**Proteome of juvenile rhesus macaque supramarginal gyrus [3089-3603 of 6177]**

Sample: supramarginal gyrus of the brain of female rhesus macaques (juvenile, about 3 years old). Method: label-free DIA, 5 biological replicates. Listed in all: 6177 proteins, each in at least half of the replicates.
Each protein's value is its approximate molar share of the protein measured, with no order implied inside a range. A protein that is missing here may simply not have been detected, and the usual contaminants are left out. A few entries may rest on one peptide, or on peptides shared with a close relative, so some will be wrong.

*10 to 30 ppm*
A0A1D5Q0J0
A0A1D5Q0P9
A0A1D5Q3J7
A0A1D5Q3R9
A0A1D5Q4C8
A0A1D5Q5J0
A0A1D5Q950
A0A1D5QAX0
A0A1D5QEX4
A0A1D5QIU6
A0A1D5QJQ3
A0A1D5QJY8
A0A1D5QJZ0
A0A1D5QKA9
A0A1D5QKE3
A0A1D5QKQ0
A0A1D5QLH9
A0A1D5QM52
A0A1D5QQ74
A0A1D5QRD4
A0A1D5QTB6
A0A1D5QTK4
A0A1D5QUQ5
A0A1D5QVC3
A0A1D5QW00
A0A1D5QWJ8
A0A1D5QXN0
A0A1D5QYT5
A0A1D5QZ39
A0A1D5QZU9
A0A1D5R057
A0A1D5R1M7
A0A1D5R394 – Large ribosomal subunit protein bL27m
A0A1D5R436
A0A1D5R4G0
A0A1D5R4U3
A0A1D5R7L4
A0A1D5R9B5
A0A1D5RAI3
A0A1D5RCC5
A0A1D5REH6
A0A1D5RH31
A0A1D5RIK0
A0A1D5RK71
A0A1D5RK85
ACOT8 – Acyl-coenzyme A thioesterase 8 [F7G1E9]
ADCY5 – Adenylate cyclase type 5 [A0A1D5QWQ7]
ADCYAP1R1 – Pituitary adenylate cyclase-activating polypeptide type I receptor [A0A1D5RC98]
ADGRB3 – Adhesion G protein-coupled receptor B3 [H9FXR7]
AIMP2 – Aminoacyl tRNA synthase complex-interacting multifunctional protein 2 [G7MNN1]
AKT3 – non-specific serine/threonine protein kinase [F6R8M1]
ALDH3A2 – Aldehyde dehydrogenase [A0A1D5QV70]
AMIGO1 – Amphoterin-induced protein 1 [F6VL60]
ANXA3 – Annexin [F6Z8Y2]
AP3M1 – AP-3 complex subunit mu-1 [A0A1D5QZK2]
APIP – Methylthioribulose-1-phosphate dehydratase [F7HS49]
ARHGAP23 – Rho GTPase activating protein 23 [A0A1D5R3H8]
ARHGEF12 – Rho guanine nucleotide exchange factor 12 [A0A1D5Q9F3]
ARHGEF9 – Rho guanine nucleotide exchange factor 9 [A0A1D5Q059]
ARMCX3 – Armadillo repeat-containing X-linked protein 3 [F6RKR8]
ASTN1 – Astrotactin 1 [F7EAI5]
BCS1L – Mitochondrial chaperone BCS1 [F7HF82]
BEGAIN – Brain-enriched guanylate kinase-associated protein [I2CYR1]
BMPR2 – Bone morphogenetic protein receptor type-2 [F7EGF0]
BORCS5 – BLOC-1-related complex subunit 5 [A0A1D5QKR1]
BPHL – Biphenyl hydrolase like [F6THD9]
BRSK2 – BR serine/threonine kinase 2 [H9G1I4]
C1orf163 – Cytochrome c oxidase assembly factor 7 [G7MH09]
CABP1 – Calcium-binding protein 1 isoform 3 [H9F520]
CACNA1A – Voltage-dependent P/Q-type calcium channel subunit alpha [I2CU81]
CARM1 – Histone-arginine methyltransferase CARM1 [F7FM60]
CASP3 – Caspase-3 [H9G0F5]
CAVIN1 – Caveolae associated protein 1 [G7NIL2]
CBR4 – 3-oxoacyl-[acyl-carrier-protein] reductase [G7MSA6]
CC2D1A – Coiled-coil and C2 domain-containing protein 1A [H9FW78]
CCDC25 – Coiled-coil domain-containing protein 25 [F7FV07]
CCDC93 – Coiled-coil domain-containing protein 93 [A0A1D5Q7M7]
CDC5L – Cell division cycle 5-like protein [F7BX98]
CFAP410 – Cilia- and flagella-associated protein 410 [F6X3Q2]
CHMP2B – Charged multivesicular body protein 2B [F7GEL2]
CLIC1 – Chloride intracellular channel protein [H9EMZ8]
CLSTN3 – Calsyntenin-3 [A0A1D5QYE4]
CLVS2 – Clavesin-2 [F7EDV5]
CMC1 – COX assembly mitochondrial protein [A0A1D5R8Q1]
CMPK2 – UMP-CMP kinase 2, mitochondrial [F6XW15]
CNTN3 – Contactin 3 [F7HRQ9]
COL18A1 – Collagen alpha-1(XVIII) chain isoform 2 [I0FVB6]
COX16 – Cytochrome c oxidase assembly protein COX16 homolog, mitochondrial [A0A1D5R1G0]
CSNK1E – non-specific serine/threonine protein kinase [F6R2T7]
CYTH3 – Cytohesin 3 [A0A1D5Q7M6]
DGKI – Diacylglycerol kinase [A0A1D5QGA0]
DNAJA4 – DnaJ heat shock protein family (Hsp40) member A4 [F7DDU9]
DOCK9 – Dedicator of cytokinesis 9 [A0A1D5QZI6]
ECI2 – Delta(3)-Delta(2)-enoyl-CoA isomerase [F7HIZ2]
EEF1AKMT1 – EEF1A lysine methyltransferase 1 [G7NJQ2]
EGK_01109 – Membrane-associated guanylate kinase, WW and PDZ domain-containing protein 3 [G7MII8]
EGK_01587 – Serine/threonine-protein kinase MRCK alpha [G7MEE0]
EGK_02132 – Translin-associated protein X [G7MFQ4]
EGK_02619 – Heat shock protein family A (Hsp70) member 12B [G7N2U9]
EGK_03034 – PRKCA-binding protein [G7N3U3]
EGK_03648 – Letm1 RBD domain-containing protein [G7N6Z7]
EGK_04008 – CCHC-type domain-containing protein [G7N7U7]
EGK_04169 – Glycolipid transfer protein [G7N5F7]
EGK_04242 – Serine/threonine-protein kinase TAO3 [G7N5S1]
EGK_04690 – Alsin [G7N8N5]
EGK_05436 – Exocyst complex component [G7NAB4]
EGK_10094 – Ferredoxin-2, mitochondrial [G7NKZ8]
EGK_10115 – Mitochondrial import inner membrane translocase subunit Tim29 [G7NL16]
EGK_10932 – C2 domain-containing protein [G7NLS0]
EGK_11058 – NADP-retinol dehydrogenase [G7NN76]
EGK_12185 – Programmed cell death 6-interacting protein [G7MK64]
EGK_14564 – Histone H2B [G7MR41]
EGK_15679 – Proton-coupled zinc antiporter SLC30A9, mitochondrial [G7MST8]
EGK_16325 – Coiled-coil domain-containing protein 127 [G7MU49]
EGK_17842 – Protein unc-45 homolog A [G7MVZ2]
EGK_18054 – Importin N-terminal domain-containing protein [G7MX65]
EGK_18828 – Purine-rich element-binding protein gamma [G7MZ23]
EGK_18954 – Transcription elongation factor [G7MZC8]
EGK_19207 – NudC domain-containing protein 1 [G7MZY7]
EGK_19347 – Transformation-related gene 16 protein [G7N099]
EGK_20134 – Serine protease HTRA1 [G7N1A7]
EHD4 – EH domain containing 4 [F7HAE5]
EIF3H – Eukaryotic translation initiation factor 3 subunit H [A0A1D5Q6H3]
EMC6 – ER membrane protein complex subunit 6 [F7E3H9]
ENTPD2 – Ectonucleoside triphosphate diphosphohydrolase 2 [F7C527]
EXOC6 – Exocyst complex component [A0A1D5Q137]
F6PS70
F6PZU5
F6TLR3
F6V3F8
F6V585
F6VVF5
F6WMF8
F6XD71
F6XR64
F6ZE75
F7AGN0
F7B7V1
F7B9P7
F7BZB2
F7DGV0
F7DTM2
F7FKY6
F7FQQ0
F7GKC7
F7GLR3
F7GVF3
F7GZF7
F7H813
F7HGY1 – Family with sequence similarity 120 member A opposite strand
F7HHI6
FADS2 – Acyl-CoA 6-desaturase [F6YUF6]
FAF1 – Fas associated factor 1 [F6QTM2]
FBL – Fibrillarin [A0A1D5RDW4]
FLAD1 – FAD synthase [F6VZZ3]
FLII – Protein flightless-1 homolog [A0A1D5RH73]
FNBP1L – Protein Dr1 [F7C9G1]
FOXRED1 – FAD-dependent oxidoreductase domain-containing protein 1 [F7HSU5]
G7MXQ7
GABRA4 – Gamma-aminobutyric acid type A receptor subunit alpha4 [F6YLN4]
GALK1 – Galactokinase [F7DF76]
GALM – Aldose 1-epimerase [F7GQT3]
GATSL2 – Cytosolic arginine sensor for mTORC1 subunit 2 [H9ZD32]
GCDH – Glutaryl-CoA dehydrogenase, mitochondrial [F7F1J7]
GFOD1 – Gfo/Idh/MocA-like oxidoreductase domain containing 1 [F7GT40]
GFPT1 – Glutamine--fructose-6-phosphate aminotransferase [isomerizing] 1 [F6TDC4]
GGACT – Gamma-glutamylaminecyclotransferase [F7GFS1]
GLB1 – Beta-galactosidase [A0A1D5QY12]
GOLGA7 – Golgin subfamily A member 7 [F7FQR1]
H1-10 – H1.10 linker histone [F6Z1X9]
H9FPV3
H9H2U2
HIST1H4H – Histone H4 [H9FCA9]
HMGA1 – High mobility group protein HMG-I/HMG-Y [F7CS07]
HNMT – Histamine N-methyltransferase [F7EYX9]
HSPBP1 – Hsp70-binding protein 1 [F7H7X0]
IGSF1 – Immunoglobulin superfamily member 1 [F6TRX2]
KCNA1 – Potassium voltage-gated channel subfamily A member 1 [F7DS72]
KHDRBS2 – KH domain-containing, RNA-binding, signal transduction-associated protein 2 [G7MPN8]
KIAA1549 – KIAA1549 [F7HS00]
KLHL40 – Kelch like family member 40 [F7HRJ4]
LARP1B – La ribonucleoprotein 1B [F7DKZ1]
LIPA – Lipase [F7EC56]
LMTK3 – non-specific serine/threonine protein kinase [F6ZF93]
LNPEP – Leucyl-cystinyl aminopeptidase [F7A1I2]
LOC114674453 – AAA+ ATPase domain-containing protein [F7G5J0]
LOC705001 – glycerol kinase [F7HBG8]
LRRC40 – Leucine-rich repeat-containing protein 40 [F6T4T3]
LYRM1 – LYR motif containing 1 [F7AIT7]
MAP3K4 – Mitogen-activated protein kinase kinase kinase 4 [F6PR13]
MAST1 – non-specific serine/threonine protein kinase [H9FRJ6]
MESD – LRP chaperone MESD [G7MYN0]
MGRN1 – E3 ubiquitin-protein ligase [F7FXG6]
MLC1 – Membrane protein MLC1 [A0A1D5Q1N9]
MRPL1 – Large ribosomal subunit protein uL1m [F6UB30]
MRPL18 – Large ribosomal subunit protein uL18m [F7DDE3]
MRPL28 – Large ribosomal subunit protein bL28m [F6Y8S5]
MRPL37 – Large ribosomal subunit protein mL37 [F7H0G3]
MRPS25 – Small ribosomal subunit protein mS25 [H9Z3G7]
MRPS28 – Mitochondrial ribosomal protein S28 [F6Z4T0]
MRPS31 – Small ribosomal subunit protein mS31 [F7FX49]
MRPS34 – 28S ribosomal protein S34, mitochondrial [F6Y7X0]
MYO1B – Unconventional myosin-Ib [F7AJ10]
MYO6 – Unconventional myosin-VI [A0A1D5QGD8]
NAA35 – N-alpha-acetyltransferase 35, NatC auxiliary subunit [F7FX53]
NARS2 – Asparaginyl-tRNA synthetase [G7NEF6]
NCK1 – Cytoplasmic protein [F7E0A3]
NDUFAF2 – Mimitin, mitochondrial [G7MTT6]
NDUFC1 – NADH dehydrogenase [ubiquinone] 1 subunit C1, mitochondrial [F7EDI6]
NINJ2 – Ninjurin 2 [F6R428]
NKAIN3 – Sodium/potassium-transporting ATPase subunit beta-1-interacting protein [F7E4Y2]
NLRC5 – Protein NLRC5 [A0A1D5RJ24]
NOP58 – Nucleolar protein 58 [A0A1D5Q1C2]
NT5DC1 – 5'-nucleotidase domain-containing protein 1 [F7G2B7]
NUDT16L1 – Tudor-interacting repair regulator protein [H9F8E1]
NUDT2 – Bis(5'-nucleosyl)-tetraphosphatase [asymmetrical] [F7HCE0]
NWD2 – NACHT and WD repeat domain-containing protein 2 [F6SP30]
OCRL – Inositol polyphosphate 5-phosphatase OCRL [F7EWY7]
OLFM2 – Olfactomedin 2 [A0A1D5QCB9]
OSBPL6 – Oxysterol-binding protein [G7N8E7]
PAOX – Peroxisomal N(1)-acetyl-spermine/spermidine oxidase [H9Z633]
PARS2 – Probable proline--tRNA ligase, mitochondrial [F6YZE4]
PCARE – Photoreceptor cilium actin regulator [F6ZE16]
PECR – Peroxisomal trans-2-enoyl-CoA reductase [F7DTT0]
PFAS – Phosphoribosylformylglycinamidine synthase [F7FV75]
PHKA1 – Phosphorylase b kinase regulatory subunit [A0A1D5QF82]
PHKG1 – phosphorylase kinase [F7DUK6]
PIK3R1 – Phosphatidylinositol 3-kinase regulatory subunit alpha [F7BZL6]
PIK3R2 – Phosphatidylinositol 3-kinase regulatory subunit beta [H9FVU8]
PIK3R4 – Phosphoinositide 3-kinase regulatory subunit 4 [H9FTP6]
PIPOX – Peroxisomal sarcosine oxidase [F6XXQ3]
PIR – Pirin [F6S6S2]
PITPNM2 – Phosphatidylinositol transfer protein membrane associated 2 [F7AK07]
PLCL1 – Phosphoinositide phospholipase C [H9ERR5]
PLSCR3 – Phospholipid scramblase [F6U2A9]
PLXNA2 – Plexin-A2 [F6RXZ3]
PLXNB2 – Plexin-B2 [F7E8S5]
PODXL – Podocalyxin [F7HPD4]
PPIE – Peptidyl-prolyl cis-trans isomerase E [F6X005]
PPM1E – Protein phosphatase 1E [H9F790]
PPOX – Protoporphyrinogen oxidase [F6WU54]
PPP1R14C – Protein phosphatase 1 regulatory subunit 14 [F7H817]
PPP6R2 – Protein phosphatase 6 regulatory subunit 2 [F7EEC3]
PRICKLE1 – REST/NRSF-interacting LIM domain protein 1 [F7E2K2]
PRPF8 – Pre-mRNA-processing-splicing factor 8 [G7NHM1]
PSMB3 – Proteasome subunit beta [F7EIY0]
PTDSS2 – Phosphatidylserine synthase [H9G077]
PTGES3L – Alanyl-tRNA editing protein Aarsd1 [F6PQH0]
PTPN5 – protein-tyrosine-phosphatase [F7DT35]
RAB2B – small monomeric GTPase [G7MWT0]
RAB31 – RAB31, member RAS onco family [F6U587]
RABGEF1 – Rab5 GDP/GTP exchange factor [H9FT35]
RAE1 – Rae1 protein homolog [F6X9Q4]
RALGAPB – Ral GTPase-activating protein subunit beta [H9ZBI4]
RANBP6 – Ran-binding protein 6 [H9FSX5]
RASAL1 – RAS protein activator like 1 [F7DE58]
RBM39 – RNA binding motif protein 39 [F6PLL2]
REPS2 – RALBP1 associated Eps domain containing 2 [F7BRK9]
RGS12 – Regulator of G-protein signaling 12 [A0A1D5QJ26]
RHOC – Rho-related GTP-binding protein RhoC [H9FMN7]
RIT1 – small monomeric GTPase [F6WZ38]
RNMTL1 – RNA methyltransferase-like protein 1 [G7NHK1]
RNPEP – Aminopeptidase B [A0A1D5Q912]
RP2 – Protein XRP2 [G7NT32]
RRAGC – Ras-related GTP-binding protein [F7H1S0]
RTN4R – Reticulon 4 receptor [F6QG32]
SCG5 – Neuroendocrine protein 7B2 [F7HSR5]
SDC4 – Syndecan [F7FE95]
SEC23IP – SEC23-interacting protein [F7ELL6]
SEC24B – SEC24 homolog B, COPII coat complex component [A0A1D5QK29]
SEC61G – Protein transport protein Sec61 subunit gamma [F7HPN8]
SEMA4D – Semaphorin-4D [G7NEM8]
SERINC3 – Serine incorporator 3 [F6S622]
SERPINB6 – Serpin B6 [A0A1D5QMN6]
SERPINE2 – Glia-derived nexin [F7HSW0]
SERPINI1 – Neuroserpin [F6V360]
SH3GLB1 – Endophilin-B1 [A0A1D5Q796]
SHOC2 – Leucine-rich repeat protein SHOC-2 [F7HGG4]
SHROOM2 – Shroom family member 2 [F7HNU4]
SIPA1L1 – Signal induced proliferation associated 1 like 1 [G7MYK5]
SLC14A1 – Urea transporter [F7GPB9]
SLC17A5 – Sialin [G7MPQ9]
SLC25A36 – Solute carrier family 25 member 36 [H9EQZ4]
SLC27A1 – Arachidonate--CoA ligase [G7NMS0]
SLC35E3 – Solute carrier family 35 member E3 [F7AS39]
SMARCA2 – SWI/SNF related, matrix associated, actin dependent regulator of chromatin, subfamily a, member 2 [A0A1D5Q2T8]
SMG1 – Serine/threonine-protein kinase SMG1 [A0A1D5R8H3]
SNAPIN – SNARE-associated protein Snapin [F7HGD6]
SNX9 – Sorting nexin [A0A1D5QX94]
SOD3 – Superoxide dismutase [Cu-Zn] [F7H9D9]
SORL1 – Sortilin-related receptor [A0A1D5R0E5]
SPRYD7 – SPRY domain-containing protein 7 [H9ESI5]
SPTB – Spectrin beta chain [A0A1D5Q6B2]
SRSF6 – Serine and arginine rich splicing factor 6 [H9FYE8]
SRSF9 – Serine/arginine-rich splicing factor 9 [H9G185]
STAMBP – STAM-binding protein [F6XZX0]
STMN3 – Stathmin [H9EU88]
STRN – Striatin [F6YB73]
SYCP1 – Synaptonemal complex protein 1 [F6UAT5]
SYT11 – Synaptotagmin-11 [G7MDX8]
TIMM23 – Mitochondrial import inner membrane translocase subunit TIM23 [F7A0I0]
TINAGL1 – Tubulointerstitial nephritis antigen-like isoform 1 [G7MI74]
TMUB1 – Transmembrane and ubiquitin-like domain-containing protein 1 [F6VS37]
TMX1 – Thioredoxin-related transmembrane protein 1 [F7FWZ6]
TMX2 – Thioredoxin-related transmembrane protein 2 [A0A1D5Q7I0]
TNIK – non-specific serine/threonine protein kinase [F6XGR9]
TNPO2 – Transportin 2 [F6U5E9]
TOMM22 – Mitochondrial import receptor subunit TOM22 homolog [F6YG80]
TP53BP1 – TP53-binding protein 1 [A0A1D5RCN7]
TP53RK – non-specific serine/threonine protein kinase [G7N4L7]
TPBG – Trophoblast glycoprotein [F7CT46]
TTC1 – Tetratricopeptide repeat protein 1 [F7AF32]
TTYH2 – Protein tweety homolog [A0A1D5R9Q8]
TTYH3 – Protein tweety homolog [F7ESF0]
TUSC3 – Tumor suppressor candidate 3 [F6Q3S0]
TXNDC5 – Thioredoxin domain-containing protein 5 [F7E4H1]
UAP1 – UDP-N-acetylhexosamine pyrophosphorylase [F7CXU2]
UBL5 – Ubiquitin-like protein 5 [H9YVU4]
USP8 – Ubiquitin carboxyl-terminal hydrolase 8 [A0A1D5RL67]
VIPAS39 – Spermatogenesis-defective protein 39 homolog [A0A1D5QV21]
VPS13C – Vacuolar protein sorting 13 homolog C [F7D6L4]
VPS24 – Charged multivesicular body protein 3 isoform 1 [H9FVP5]
VWA5A – von Willebrand factor A domain-containing protein 5A [G7NCN9]
WDR41 – WD repeat-containing protein 41 [A0A1D5QT46]
YLPM1 – YLP motif-containing protein 1 [G7MYT7]
YTHDF1 – YTH domain-containing family protein [F7FNP8]
YTHDF3 – YTH domain-containing family protein [A0A1D5RKK7]
ZSCAN18 – Zinc finger and SCAN domain containing 18 [F7B3F1]

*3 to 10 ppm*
A0A1D5Q4A3
A0A1D5Q547
A0A1D5Q585
A0A1D5Q826
A0A1D5Q851
A0A1D5Q9A1
A0A1D5QA16
A0A1D5QBY3
A0A1D5QCF9
A0A1D5QD61
A0A1D5QDE8
A0A1D5QFF7
A0A1D5QKY0
A0A1D5QQI2
A0A1D5QWA3
A0A1D5R7A1
A0A1D5RBJ0
A0A1D5RFP2
A0A1D5RIY4
ABCD3 – ATP-binding cassette sub-family D member 3 [A0A1D5QNR9]
ACOT4 – palmitoyl-CoA hydrolase [A0A1D5RFZ2]
ACSL4 – long-chain-fatty-acid--CoA ligase [F6Z9U8]
ACSS3 – Acyl-CoA synthetase short-chain family member 3, mitochondrial [F6T734]
ADCY2 – Adenylate cyclase type 2 [A0A1D5RHE7]
AKAP1 – A-kinase anchor protein 1, mitochondrial [A0A1D5Q5M8]
AKAP10 – A-kinase anchor protein 10, mitochondrial [H9EQU6]
ALDH18A1 – Delta-1-pyrroline-5-carboxylate synthase [G7N2M0]
APOOL – MICOS complex subunit [H9FQ49]
ARSB – Arylsulfatase B [A0A1D5RJP5]
ASCC3 – Activating signal cointegrator 1 complex subunit 3 [F6X804]
ATG5 – Autophagy protein 5 [F7CGZ3]
BORCS7 – BLOC-1-related complex subunit 7 [G7N115]
BRAF – non-specific serine/threonine protein kinase [A0A1D5QBZ5]
BRINP1 – BMP/retinoic acid-inducible neural-specific protein 1 [F7HMK5]
BZW2 – eIF5-mimic protein 1 [F7HNR9]
C17orf61 – Transmembrane protein 256 [G7NIE9]
C7orf28B – Vacuolar fusion protein CCZ1 homolog-like [H9FVN6]
CA10 – Carbonic anhydrase-related protein 10 [A0A1D5R9Z6]
CAMSAP1 – Calmodulin-regulated spectrin-associated protein 1 [H9F549]
CAPN5 – Calpain-5 [H9EUZ1]
CARMIL1 – Capping protein regulator and myosin 1 linker 1 [F7HSK1]
CASC4 – Protein GOLM2 [H9FPH5]
CEP41 – Centrosomal protein of 41 kDa [G7MMD6]
CHID1 – Chitinase domain-containing protein 1 [A0A1D5QC79]
CHRM1 – Muscarinic acetylcholine receptor [F7HUF6]
CLCN3 – Chloride channel protein [F6S3K2]
CLCN7 – Chloride channel protein [F7FFB3]
CORO2A – Coronin [F7HHZ4]
CPEB3 – Cytoplasmic polyadenylation element binding protein 3 [A0A1D5RAX4]
CREB1 – cAMP responsive element binding protein 1 [F6Z7F5]
CTTNBP2 – Cortactin-binding protein 2 [A0A1D5RIS6]
DCAKD – Dephospho-CoA kinase domain-containing protein [F6ZK89]
DMXL1 – DmX-like protein 1 [F7ACD2]
DPH5 – diphthine methyl ester synthase [F6S1G5]
EEF1E1 – Eukaryotic translation elongation factor 1 epsilon-1 [A0A1D5RAH4]
EGK_01643 – Bifunctional glutamate/proline--tRNA ligase [G7MEJ1]
EGK_02890 – Aspartate beta-hydroxylase domain-containing protein 2 [G7N3H0]
EGK_03492 – GGA-binding partner [G7N6M1]
EGK_03797 – Coenzyme Q-binding protein COQ10 START domain-containing protein [G7N7C3]
EGK_03838 – Methionine--tRNA ligase, cytoplasmic [G7N7G0]
EGK_06136 – Diacylglycerol lipase-alpha [G7ND10]
EGK_07132 – 39S ribosomal protein L41, mitochondrial [G7NET1]
EGK_07364 – Stomatin [G7NG13]
EGK_07722 – Endoplasmic reticulum metallopeptidase 1 [G7NG68]
EGK_09273 – von Willebrand factor A domain-containing protein 8 [G7NK12]
EGK_14658 – E3 ubiquitin-protein ligase PPP1R11 [G7MRE2]
EGK_15423 – Histone deacetylase [G7MQP8]
EGK_16402 – Zinc finger RNA-binding protein [G7MV20]
EGK_17385 – Complex I intermediate-associated protein 30, mitochondrial [G7MWX2]
EGK_19345 – Protein scribble homolog [G7N097]
EGK_19405 – Nucleolar GTP-binding protein 1 [G7N1H1]
EGK_19547 – MAGUK p55 subfamily member 7 [G7N1S8]
EGK_19734 – Small ribosomal subunit protein bS16m [G7N264]
EIF2B3 – Translation initiation factor eIF2B subunit gamma [F7GGU0]
EIF3M – Eukaryotic translation initiation factor 3 subunit M [G7NDN3]
EIF5B – Eukaryotic translation initiation factor 5B [A0A1D5Q0Z8]
EMC3 – ER membrane protein complex subunit 3 [G7MKR4]
ERG28 – Ergosterol biosynthesis 28 homolog [F7HFQ3]
F6PIR9
F6S1W0 – Protocadherin gamma-C5
F6S3T8
F6UW16
F7B2W8
F7CYX8
F7EEB8
F7G8J6
F7GHV7
F7GQQ9
F7H239
F7HLU8
FAM127A – Family with sequence similarity 127, member A [H9G1F9]
FAM177A1 – Family with sequence similarity 177 member A1 [A0A1D5Q0H8]
FBXL20 – F-box/LRR-repeat protein 20 [G7NH38]
FBXO6 – F-box only protein 6 [G7MGV3]
FBXO7 – F-box only protein 7 [A0A1D5QJ23]
FRY – FRY microtubule binding protein [A0A1D5QR61]
G7MP87
GAR1 – H/ACA ribonucleoprotein complex subunit [F7HTU1]
GPR89A – G protein-coupled receptor 89A [F7D013]
GSKIP – GSK3B interacting protein [F7FES1]
GTPBP1 – GTP-binding protein 1 [A0A1D5REG1]
H9EP98
H9FUN4
HDHD5 – Haloacid dehalogenase-like hydrolase domain-containing 5 [F6S2T2]
HECTD4 – HECT domain E3 ubiquitin protein ligase 4 [F6V133]
HSPA1A – Heat shock 70 kDa protein 1A/1B [H9F6A4]
ISYNA1 – Inositol-3-phosphate synthase 1 [F6Z5Z5]
ITM2B – Integral membrane protein 2 [F7B0D0]
ITPK1 – Inositol-tetrakisphosphate 1-kinase [H9FU36]
KCND3 – Potassium voltage-gated channel subfamily D member 3 [F7GH76]
KPNA1 – Importin subunit alpha [A0A1D5QJL1]
KTN1 – Kinectin isoform a [H9FU99]
LAMA2 – Laminin subunit alpha-2 [F7H3A8]
LGALS3 – Galectin [F7ETJ8]
LPHN2 – Latrophilin-2 [H9FRW7]
LSM14B – LSM family member 14B [F7CDK2]
MAP7 – Microtubule associated protein 7 [A0A1D5RIN0]
MARCHF5 – E3 ubiquitin-protein ligase MARCHF5 [F6QQS0]
MARS2 – Methionine--tRNA ligase, mitochondrial [F7HR31]
MEA1 – Male-enhanced antigen 1 [F7AP22]
MEIKIN – Long-chain-fatty-acid--CoA ligase [A0A1D5R2L9]
MMS19 – MMS19 nucleotide excision repair protein [A0A1D5QDM6]
MRPL23 – Large ribosomal subunit protein uL23m [A0A1D5RH64]
MRPL44 – Large ribosomal subunit protein mL44 [F7HSW7]
MRPL53 – Large ribosomal subunit protein mL53 [G7NAE4]
MRPS11 – Small ribosomal subunit protein uS11m [F7GG48]
NAPEPLD – N-acyl-phosphatidylethanolamine-hydrolyzing phospholipase D [F6YX59]
NCOA5 – Nuclear receptor coactivator 5 [F7FXV9]
NKIRAS1 – NFKB inhibitor interacting Ras like 1 [F7HBX4]
NUBP1 – Cytosolic Fe-S cluster assembly factor NUBP1 [F7BT11]
NUBP2 – NUBP iron-sulfur cluster assembly factor 2, cytosolic [A0A1D5RG49]
OTUD6B – ubiquitinyl hydrolase 1 [F7AAG3]
PACSIN2 – ADP ribosylation factor GTPase activating protein 3 [G7N443]
PACSIN3 – Protein kinase C and casein kinase substrate in neurons 3 [G7NDG4]
PCDH10 – Protocadherin 10 [F7FHP2]
PHF1 – PHD finger protein 1 [A0A1D5R364]
PHYHD1 – Phytanoyl-CoA dioxygenase domain-containing protein 1 [F7HPH4]
PITPNM3 – Membrane-associated phosphatidylinositol transfer protein 3 [I2CYW6]
PKIA – cAMP-dependent protein kinase inhibitor [F6Y6J6]
PLEKHA5 – Pleckstrin homology domain containing A5 [F6W4G8]
POLR1B – Tubulin--tyrosine ligase [F7A8R9]
POMGNT2 – Protein O-linked-mannose beta-1,4-N-acetylglucosaminyltransferase 2 [G7MIX1]
PORCN – Protein-serine O-palmitoleoyltransferase porcupine [F7A0U5]
PPAT – Amidophosphoribosyltransferase [F7GPV9]
PRCP – Lysosomal Pro-X carboxypeptidase [F7CD15]
PRR7 – Proline-rich protein 7 [H9F4S2]
PSME3 – Proteasome activator complex subunit 3 [A0A1D5QZ01]
PTEN – Phosphatidylinositol 3,4,5-trisphosphate 3-phosphatase and dual-specificity protein phosphatase PTEN [F6VBA7]
PTK2 – Focal adhesion kinase 1 [A0A1D5Q106]
PTPN3 – Tyrosine-protein phosphatase non-receptor type [F7D361]
PTPRT – protein-tyrosine-phosphatase [F7GRQ7]
PUM1 – Pumilio homolog 1 [F6Z785]
PYCR2 – Pyrroline-5-carboxylate reductase [F7GP60]
PYCR3 – Pyrroline-5-carboxylate reductase [F7FLW2]
RAB27B – small monomeric GTPase [F7E4I1]
RAB30 – Ras-related protein Rab-30 [F7CCY9]
RALGAPA1 – Ral GTPase activating protein catalytic subunit alpha 1 [F7G7T2]
RBFOX3 – RNA binding protein fox-1 homolog 3 [H9EP63]
RBM25 – RNA-binding protein 25 [F7C691]
RCC1 – Regulator of chromosome condensation [F7H672]
RFTN2 – Raftlin family member 2 [F7HR56]
RNF141 – RING finger protein 141 [F7AVV4]
RYR1 – Ryanodine receptor 1 [F7HB93]
SBDS – Ribosome maturation protein SBDS [G7MP28]
SCYL1 – N-terminal kinase-like protein [F7E7N6]
SERPING1 – Plasma protease C1 inhibitor [F7F4G6]
SLC25A24 – Mitochondrial adenyl nucleotide antiporter SLC25A24 [F7H241]
SLC39A10 – Solute carrier family 39 member 10 [F6WDC7]
SLC9A3R2 – Na(+)/H(+) exchange regulatory cofactor NHE-RF2 isoform a [H9F4U9]
SNRPE – Small nuclear ribonucleoprotein E [F7GRR5]
SRP54 – Signal recognition particle 54 kDa protein [A0A1D5Q506]
STX17 – Syntaxin-17 [F6VSJ7]
SYNM – Synemin [F7C3M5]
TBC1D1 – TBC1 domain family member 1 [A0A1D5Q1Q0]
TIMM44 – Mitochondrial import inner membrane translocase subunit TIM44 [F7HS29]
TM9SF4 – Transmembrane 9 superfamily member [F7CJR7]
TMEM132B – Transmembrane protein 132B [F7H9R0]
TMT1A – Thiol methyltransferase 1A [F6X1K2]
TNRC18 – Trinucleotide repeat containing 18 [F7DDL1]
TNS3 – Tensin 3 [A0A1D5R7H7]
TOP2B – DNA topoisomerase 2 [A0A1D5R7M0]
TRAPPC11 – Trafficking protein particle complex subunit 11 [H9FY54]
TTC19 – Tetratricopeptide repeat protein 19, mitochondrial [F7EVI2]
UBA5 – Ubiquitin-like modifier-activating enzyme 5 [F7DF48]
WNK1 – non-specific serine/threonine protein kinase [H9ZCK5]
ZER1 – Protein zer-1 homolog [G7NFR5]
ZNF365 – Protein ZNF365 isoform A [F6QM04]